## asparaginase (CTHT_0061320) in Chaetomium thermophilum

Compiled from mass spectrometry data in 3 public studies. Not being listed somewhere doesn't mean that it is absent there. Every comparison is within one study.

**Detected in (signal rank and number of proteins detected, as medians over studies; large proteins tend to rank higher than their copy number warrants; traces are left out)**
  mycelium	#1200 of 3700 (1 study)
  cultured cells	#2200 of 5000 (1 study)

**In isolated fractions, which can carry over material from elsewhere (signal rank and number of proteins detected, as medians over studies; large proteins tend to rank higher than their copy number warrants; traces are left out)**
  cultured cells, high-molecular-weight SEC fractions	#300 of 3000 (1 study)